Ycf54-like protein (LOC100807863) in Glycine max [I1MZM7]

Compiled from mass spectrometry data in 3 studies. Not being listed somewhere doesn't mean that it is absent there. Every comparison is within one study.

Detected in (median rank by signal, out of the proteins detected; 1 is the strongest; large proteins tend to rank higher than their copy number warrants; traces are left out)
- leaf [no. 890 of 4500 (2 studies, 830 to 960)]
- root [no. 2700 of 5500 (1 study)]

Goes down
- flooding (2 days) vs non-flooded, in mutant line, in roots including hypocotyl of 4-day-old soybean seedlings, flooding-tolerant mutant line: 2.6× (n=3)